# XP_013852092.1 – regulator of microtubule dynamics protein 1 isoform X5, Sus scrofa

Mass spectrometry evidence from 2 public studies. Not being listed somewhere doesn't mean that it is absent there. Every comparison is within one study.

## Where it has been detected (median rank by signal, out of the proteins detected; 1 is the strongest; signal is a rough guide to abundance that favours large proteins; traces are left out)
- skeletal muscle (thigh)	rank 1000 of 1700 (1 study)
- skeletal muscle	rank 960 of 1400 (1 study)
- skeletal muscle (upper arm)	rank 1100 of 1600 (1 study)